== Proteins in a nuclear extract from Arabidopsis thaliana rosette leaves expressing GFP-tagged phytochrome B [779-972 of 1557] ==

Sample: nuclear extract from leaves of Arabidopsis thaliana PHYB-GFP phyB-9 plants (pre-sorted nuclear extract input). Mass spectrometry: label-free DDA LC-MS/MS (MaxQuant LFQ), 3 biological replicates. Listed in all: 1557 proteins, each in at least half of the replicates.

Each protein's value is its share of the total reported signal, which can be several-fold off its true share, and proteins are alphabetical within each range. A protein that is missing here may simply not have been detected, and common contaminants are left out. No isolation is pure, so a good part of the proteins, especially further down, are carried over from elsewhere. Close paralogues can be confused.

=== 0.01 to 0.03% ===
AL3 (PHD finger protein ALFIN-LIKE 3) [Q9M2B4]: usual location: nucleus; ALDH11A3 (NADP-dependent glyceraldehyde-3-phosphate dehydrogenase) [Q1WIQ6]: usual location: cytoplasm; ARF2-A/ARF1/ARF2-B (ADP-ribosylation factor 2-A) [Q9LQC8]: usual location: Golgi; At1g06500 (AT1G06500 protein) [Q8VY54]; At1g09640 (Probable elongation factor 1-gamma 1) [O04487]; At1g15420 (WD repeat protein) [A0A1P8ATC1]; At1g18850 (F6A14.6 protein) [Q9M9V4]; At1g27090 (Glycine-rich protein) [Q9LFX8]; At1g48950 (C3HC zinc finger-like protein) [F4I045]; At1g50620 (RING/FYVE/PHD zinc finger superfamily protein) [Q9C6P8]; At1g62020 (Coatomer subunit alpha-1) [Q94A40]: usual location: cytoplasm and Golgi; At1g76010 (Alba DNA/RNA-binding protein) [Q93VA8]; At2g20760 (Clathrin light chain 1) [Q9SKU1]: usual location: cytoplasmic vesicle membrane and membrane; At2g24420 (AT2G24420 protein) [Q9ZQ26]; At3g15980 (Coatomer subunit beta'-3) [Q8L828]: usual location: cytoplasm and Golgi; At3g23620 (Ribosome production factor 2 homolog) [Q9LUG5]: usual location: nucleus and nucleolus; At4g15770 (60S ribosome subunit biogenesis protein NIP7 homolog) [Q6NM52]; At4g21110 (AT4g21110/F7J7_50) [O49553]; At5g10950 (Tudor/PWWP/MBT superfamily protein) [Q9LEU5]; At5g12940 (Leucine-rich repeat (LRR) family protein) [Q9LXU5]; At5g14050 (U3 small nucleolar RNA-associated protein 18 homolog) [Q9FMU5]: usual location: nucleus and nucleolus.
At5g17510 (Glutamine-rich protein) [Q9LF51]; At5g19510 (Elongation factor 1-beta 2) [Q9SCX3]; At5g19960 (RNA-binding (RRM/RBD/RNP motifs) family protein) [A0A1P8BFU0]; At5g22040 (At5g22040) [Q9C584]; At5g46580 (Pentatricopeptide repeat-containing protein At5g46580, chloroplastic) [Q9LS25]: usual location: plastid and chloroplast; atpE (ATP synthase epsilon chain, chloroplastic) [P09468]: usual location: plastid and chloroplast; BSH (Chromatin structure-remodeling complex protein BSH) [P93045]: usual location: nucleus; BXL4 (Beta-D-xylosidase 4) [Q9FLG1]: usual location: secreted; CBP60B (Calmodulin-binding protein 60 B) [Q9FKL6]: usual location: nucleus; CDSP32 (Thioredoxin-like protein CDSP32, chloroplastic) [Q9SGS4]: usual location: plastid and chloroplast; CKA4 (Casein kinase II subunit alpha-4, chloroplastic) [O64816]: usual location: plastid and chloroplast; CLC2 (Clathrin light chain 2) [O04209]: usual location: cell membrane and cytoplasmic vesicle membrane; CLPC2 (Chaperone protein ClpC2, chloroplastic) [Q9SXJ7]: usual location: plastid and chloroplast; CPL1 (RNA polymerase II C-terminal domain phosphatase-like 1) [Q5YDB6]: usual location: nucleus; CPN60 (Chaperonin CPN60, mitochondrial) [P29197]: usual location: mitochondrion; CPSF100 (Cleavage and polyadenylation specificity factor subunit 2) [Q9LKF9]: usual location: nucleus and cytoplasm; CYFBP (Fructose-1,6-bisphosphatase, cytosolic) [Q9MA79]: usual location: cytoplasm and nucleus; CYP20-3 (Peptidyl-prolyl cis-trans isomerase CYP20-3, chloroplastic) [P34791]: usual location: plastid and chloroplast; DIR20 (Dirigent protein 20) [Q9C891]: usual location: secreted and extracellular space; DJA6 (Chaperone protein dnaJ A6, chloroplastic) [Q9SJZ7]: usual location: plastid and chloroplast; EIF(ISO)4G1 (Eukaryotic translation initiation factor isoform 4G-1) [Q93ZT6].
ENAP1 (Trihelix transcription factor ENAP1) [Q8VZI9]: usual location: nucleus and nucleoplasm; ESD4 (Ubiquitin-like-specific protease ESD4) [Q94F30]: usual location: nucleus; EXL2 (Protein EXORDIUM-like 2) [Q9FE06]: usual location: secreted and extracellular space; EXL3 (Protein EXORDIUM-like 3) [Q9FHM9]: usual location: secreted and extracellular space; F14P3.15 (Eukaryotic translation initiation factor 3 subunit M) [Q8W4A0]; FTSH2/FTSH8 (ATP-dependent zinc metalloprotease FTSH 2, chloroplastic) [O80860]: usual location: plastid and chloroplast; GRF5 (14-3-3-like protein GF14 upsilon) [P42645]: usual location: cytoplasm and nucleus; GSTF10 (Glutathione S-transferase F10) [P42761]: usual location: cytoplasm and cytosol; HXK1 (Hexokinase-1) [Q42525]: usual location: mitochondrion and nucleus; LEC (Lectin-like protein LEC) [Q9LJR2]: usual location: secreted and extracellular space; MAGO (Protein mago nashi homolog) [O23676]: usual location: nucleus and nucleolus; MEC18.18 (Aha1 domain-containing protein) [Q9LHL7]; MED16 (Mediator of RNA polymerase II transcription subunit 16) [F4JGZ1]: usual location: nucleus; MFP1 (MAR-binding filament-like protein 1) [Q9LW85]: usual location: plastid and chloroplast; MTHFR1 (Methylenetetrahydrofolate reductase (NADH) 1) [Q9SE60]; NDPK3/NDK4 (Nucleoside diphosphate kinase III, chloroplastic/mitochondrial) [O49203]: usual location: plastid and chloroplast; NEMP_B (Emb|CAB66922.1) [Q9FJW2]; NRPA1 (DNA-directed RNA polymerase I subunit 1) [Q9SVY0]: usual location: nucleus; NSN1 (Guanine nucleotide-binding protein-like NSN1) [Q9M8Z5]: usual location: nucleus and nucleolus; OASA1 (Cysteine synthase 1) [P47998]: usual location: cytoplasm; PCAP1 (Plasma membrane-associated cation-binding protein 1) [Q96262]: usual location: cell membrane and cytoplasm.
PCS1 (Glutathione gamma-glutamylcysteinyltransferase 1) [Q9S7Z3]; PDX2 (Probable pyridoxal 5'-phosphate synthase subunit PDX2) [Q8LAD0]: usual location: cytoplasm; PEX11D (Peroxisomal membrane protein 11D) [O80845]: usual location: peroxisome; PHB2 (Prohibitin-2, mitochondrial) [Q9ZNT7]: usual location: mitochondrion; PIP2-6 (Probable aquaporin PIP2-6) [Q9ZV07]: usual location: cell membrane; PKL (CHD3-type chromatin-remodeling factor PICKLE) [Q9S775]: usual location: nucleus; PME17 (Probable pectinesterase/pectinesterase inhibitor 17) [O22149]: usual location: secreted and cell wall; PME61 (Probable pectinesterase/pectinesterase inhibitor 61) [Q9FK05]: usual location: membrane; PRXQ (Peroxiredoxin Q, chloroplastic) [Q9LU86]: usual location: plastid and chloroplast; PSAN (Photosystem I reaction center subunit N, chloroplastic) [P49107]: usual location: plastid and chloroplast; PSBR (Photosystem II 10 kDa polypeptide, chloroplastic) [P27202]: usual location: plastid and chloroplast; PTAC14 (Protein PLASTID TRANSCRIPTIONALLY ACTIVE 14) [Q84JF5]: usual location: plastid and chloroplast; PWP2 (Periodic tryptophan protein 2) [Q8VYZ5]: usual location: nucleus and nucleolus; RACK1A (Small ribosomal subunit protein RACK1z) [O24456]: usual location: cytoplasm and nucleus; rpl23-A (Large ribosomal subunit protein uL23cz/uL23cy) [P61845]: usual location: plastid and chloroplast; RPL28A (Large ribosomal subunit protein eL28z) [O82204]: usual location: cytoplasm and nucleus; RPL7C/RPL7D (Large ribosomal subunit protein uL30x) [P60039]; RPN11 (26S proteasome non-ATPase regulatory subunit 14 homolog) [Q9LT08]; RPP2A (Large ribosomal subunit protein P2z) [P51407]; RPS11A/RPS11B (Small ribosomal subunit protein uS17z) [P16181]: usual location: cytoplasm; rps12-A (Small ribosomal subunit protein uS12cz/uS12cy) [P62126]: usual location: plastid and chloroplast.
RPS15D/RPS15A (Small ribosomal subunit protein uS19x) [Q9FY64]: usual location: cytoplasm; RPS17 (Small ribosomal subunit protein uS17c) [P16180]: usual location: plastid and chloroplast; rps19 (Small ribosomal subunit protein uS19c) [P56808]: usual location: plastid and chloroplast; RPS6A (Small ribosomal subunit protein eS6z) [O48549]; SBT1.8 (Subtilisin-like protease SBT1.8) [Q9ZUF6]: usual location: secreted; SEC10a/SEC10b (Exocyst complex component SEC10a) [X5JA13]: usual location: cytoplasm and cytosol; SPPA (Serine protease SPPA, chloroplastic) [Q9C9C0]: usual location: plastid and chloroplast; SPS4 (Sucrose-phosphate synthase 4) [F4JLK2]; SRRP1 (AT3g23700/MYM9_3) [Q9LK47]; STT3A (Dolichyl-diphosphooligosaccharide--protein glycosyltransferase subunit STT3A) [Q93ZY3]: usual location: endoplasmic reticulum; SUFE1 (SufE-like protein 1, chloroplastic/mitochondrial) [Q84W65]: usual location: plastid and chloroplast; T12H20.10 (Phosphoenolpyruvate carboxylase family protein) [O82487]; TIC55 (Protein TIC 55, chloroplastic) [Q9SK50]: usual location: plastid and chloroplast; TIM (Triosephosphate isomerase, chloroplastic) [Q9SKP6]: usual location: plastid and chloroplast; TOP1A/TOP1B (DNA topoisomerase 1 alpha) [P30181]: usual location: nucleus; TOZ (Protein TORMOZ EMBRYO DEFECTIVE) [Q9LFE2]: usual location: nucleus and nucleolus; TUBA4/TUBA2/TUBA6 (Tubulin alpha-4 chain) [Q0WV25]: usual location: cytoplasm and cytoskeleton; VHA-D (V-type proton ATPase subunit D) [Q9XGM1]: usual location: vacuole; VHA-H (V-type proton ATPase subunit H) [Q9LX65]: usual location: vacuole; VIP4 (Protein LEO1 homolog) [Q9FNQ0]: usual location: nucleus; VRN1 (B3 domain-containing transcription factor VRN1) [Q8L3W1]: usual location: nucleus.
YAO (U3 snoRNP-associated protein-like YAO) [Q9M0V4]: usual location: nucleus and nucleolus.

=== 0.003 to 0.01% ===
ACR12 (ACT domain-containing protein ACR12) [Q9LZ23]: usual location: plastid and chloroplast; AL2 (PHD finger protein ALFIN-LIKE 2) [Q9SRM4]: usual location: nucleus; APA1 (Aspartic proteinase A1) [O65390]: usual location: vacuole; ARID3 (AT-rich interactive domain-containing protein 3) [Q940Y3]: usual location: nucleus; ARP5 (Actin-related protein 5) [Q940Z2]: usual location: nucleus and nucleoplasm; At1g20670 (At1g20670) [Q9LM88]; At1g23190 (Probable phosphoglucomutase, cytoplasmic 1) [O49299]: usual location: cytoplasm; At1g23280 (Protein MAK16 homolog) [F4I4Q1]; At1g30230/At2g18110 (Elongation factor 1-delta 1) [P48006]; At2g44710 (RNA-binding (RRM/RBD/RNP motifs) family protein) [A0A1P8B196]; At3g12800 (Peroxisomal 2,4-dienoyl-CoA reductase [(3E)-enoyl-CoA-producing]) [Q9LTV6]: usual location: peroxisome; At3g21810 (Zinc finger CCCH domain-containing protein 40) [Q93XW7]; At3g22220 (HAT transposon superfamily) [Q9LIE1]; At3g51140 (DnaJ (DUF3353)) [A0A1I9LRK5]; At3g58610 (Ketol-acid reductoisomerase, chloroplastic) [Q05758]: usual location: plastid and chloroplast; At4g15020 (HAT transposon superfamily) [F4JJC1]; At4g25730 (Putative rRNA methyltransferase) [F4JTD2]; At4g28450 (DDB1- and CUL4-associated factor 13) [Q93VK1]; At5g06290 (2-Cys peroxiredoxin BAS1-like, chloroplastic) [Q9C5R8]: usual location: plastid and chloroplast.
At5g24490 (30S ribosomal protein) [Q94K97]; CAM5/CAM6/CAM7/… (Calmodulin-5) [Q682T9]; CGR2/CGR3 (Probable pectin methylesterase CGR2) [Q9M2Y6]: usual location: Golgi; CHR5 (Protein CHROMATIN REMODELING 5) [F4IV99]: usual location: nucleus; CKA1/CKA3 (Casein kinase II subunit alpha-1) [Q08467]: usual location: nucleus and nucleolus; CLPS3 (Protein CLP1 homolog) [Q9SR06]: usual location: nucleus; CML13/CML14 (Probable calcium-binding protein CML13) [Q94AZ4]; COP1 (E3 ubiquitin-protein ligase COP1) [P43254]: usual location: nucleus and cytoplasm; CPX1 (Coproporphyrinogen-III oxidase 1, chloroplastic) [Q9LR75]: usual location: plastid and chloroplast; DDR4 (DDT domain-containing protein DDR4) [F4IDY7]: usual location: nucleus; ECR (Very-long-chain enoyl-CoA reductase) [Q9M2U2]: usual location: endoplasmic reticulum; ELF5A-2 (Eukaryotic translation initiation factor 5A-2) [Q93VP3]: usual location: cytoplasm and nucleus; EXO70A1 (Exocyst complex component EXO70A1) [Q9LZD3]: usual location: cytoplasm and cytosol; FLA13 (Fasciclin-like arabinogalactan protein 13) [Q9FFH6]: usual location: cell membrane; GDPDL1 (Glycerophosphodiester phosphodiesterase GDPDL1) [Q7Y208]: usual location: cell membrane; GLN1-1 (Glutamine synthetase cytosolic isozyme 1-1) [Q56WN1]: usual location: cytoplasm; GLYK (D-glycerate 3-kinase, chloroplastic) [Q944I4]: usual location: plastid and chloroplast; GRF4 (14-3-3-like protein GF14 phi) [P46077]: usual location: nucleus and cytoplasm; GSTF6 (Glutathione S-transferase F6) [P42760]: usual location: cytoplasm and cytosol.
HSP70-2/HSP70-18 (Heat shock 70 kDa protein 2) [P22954]: usual location: cytoplasm and cytosol; JMJ30 (Lysine-specific demethylase JMJ30) [Q8RWR1]: usual location: nucleus and cytoplasm; KEA1 (K(+) efflux antiporter 1, chloroplastic) [Q9ZTZ7]: usual location: plastid and chloroplast; LRX4 (Leucine-rich repeat extensin-like protein 4) [Q9LHF1]: usual location: secreted and cell wall; MPP10 (M phase phosphoprotein 10) [Q9FJY5]: usual location: nucleus and nucleolus; MPPbeta (Probable mitochondrial-processing peptidase subunit beta, mitochondrial) [Q42290]: usual location: mitochondrion; MURE (UDP-N-acetylmuramoyl-L-alanyl-D-glutamate--2,6-diaminopimelate ligase MurE homolog, chloroplastic) [F4I3P9]: usual location: plastid and chloroplast; NCL (Sodium/calcium exchanger NCL) [Q8L636]: usual location: cell membrane and vacuole; NOP2A (25S rRNA (cytosine-C(5))-methyltransferase NOP2A) [Q9FG73]: usual location: nucleus and nucleolus; P67 (Pentatricopeptide repeat-containing protein At4g16390, chloroplastic) [Q8GWE0]: usual location: plastid and chloroplast; PAB2/PAB1 (Proteasome subunit alpha type-2-B) [Q8L4A7]: usual location: cytoplasm and nucleus; PBA1 (Proteasome subunit beta type-6) [Q8LD27]: usual location: cytoplasm and nucleus; PED1 (3-ketoacyl-CoA thiolase 2, peroxisomal) [Q56WD9]: usual location: peroxisome and glyoxysome; PP2AA1 (Serine/threonine-protein phosphatase 2A 65 kDa regulatory subunit A alpha isoform) [Q38845]: usual location: cytoplasm and cytosol; PP2AA2 (Serine/threonine-protein phosphatase 2A 65 kDa regulatory subunit A beta isoform) [Q38950]: usual location: cytoplasm and cytosol; PSAE1 (Photosystem I reaction center subunit IV A, chloroplastic) [Q9S831]: usual location: plastid and chloroplast; PTAC6 (PLASTID TRANSCRIPTIONALLY ACTIVE protein 6, chloroplastic) [Q9XI19]: usual location: plastid and chloroplast; PVA41 (Vesicle-associated protein 4-1) [Q1ECE0]; QPT (Nicotinate-nucleotide pyrophosphorylase [carboxylating], chloroplastic) [Q9ZU32]: usual location: plastid and chloroplast.
RH14/RH46 (DEAD-box ATP-dependent RNA helicase 14) [Q8H136]: usual location: nucleus; RH42/RH45 (DEAD-box ATP-dependent RNA helicase 42) [Q8H0U8]: usual location: nucleus; RH7 (DEAD-box ATP-dependent RNA helicase 7) [Q39189]: usual location: nucleus; RPL18 (Large ribosomal subunit protein uL18c) [Q9SX68]: usual location: plastid and chloroplast; rpl20 (Large ribosomal subunit protein bL20c) [P56794]: usual location: plastid and chloroplast; RPL26A (Large ribosomal subunit protein uL24z) [P51414]; RPL6A (Large ribosomal subunit protein eL6z) [Q9FZ76]; RPN2A/RPN2B (26S proteasome non-ATPase regulatory subunit 1 homolog A) [O48844]; RPN3A/RPN3B (26S proteasome non-ATPase regulatory subunit 3 homolog A) [Q9LNU4]; RPN6 (26S proteasome non-ATPase regulatory subunit 11 homolog) [Q9LP45]; RPS19C (Small ribosomal subunit protein eS19x) [Q9FNP8]; RPS23A/RPS23B (Small ribosomal subunit protein uS12z) [Q9SF35]; RPS3AB (Small ribosomal subunit protein eS1y) [Q42262]: usual location: cytoplasm; RPS7B (Small ribosomal subunit protein eS7y) [Q9M885]; RPS7C (Small ribosomal subunit protein eS7x) [Q8LD03]; RTNLB1 (Reticulon-like protein B1) [Q9SUR3]: usual location: endoplasmic reticulum and cell membrane; RZ1B (Glycine-rich RNA-binding protein RZ1B) [O22703]: usual location: nucleus; SAR1B/SAR1A (Small COPII coat GTPase SAR1B) [Q01474]: usual location: endoplasmic reticulum and Golgi; SEC15B (Exocyst complex component SEC15B) [F4JHH5]: usual location: cytoplasm and cytosol.
SEC5A (Exocyst complex component SEC5A) [Q8S3U9]: usual location: cytoplasm and cytosol; SPP (Stromal processing peptidase, chloroplastic) [Q9FIH8]: usual location: plastid and chloroplast; SR1IP1 (BTB/POZ domain-containing protein SR1IP1) [Q66GP0]; SYD (Chromatin structure-remodeling complex protein SYD) [F4IHS2]: usual location: cytoplasm and nucleus; SYP121 (Syntaxin-121) [Q9ZSD4]: usual location: cell membrane and Golgi; T10K17.200 (Uncharacterized protein At3g57990) [Q9M2P9]; T12P18.20 (Putative U3 small nucleolar ribonucleoprotein) [Q9S826]; TIC62 (Protein TIC 62, chloroplastic) [Q8H0U5]: usual location: plastid and chloroplast; TIF3H1 (Eukaryotic translation initiation factor 3 subunit H) [Q9C5Z2]: usual location: cytoplasm; UBP5 (Ubiquitin carboxyl-terminal hydrolase 5) [O22207]; VAMP721/VAMP722 (Vesicle-associated membrane protein 721) [Q9ZTW3]: usual location: cell membrane and early endosome membrane; YY1 (Zinc finger transcription factor YY1) [Q2V3L3]: usual location: nucleus.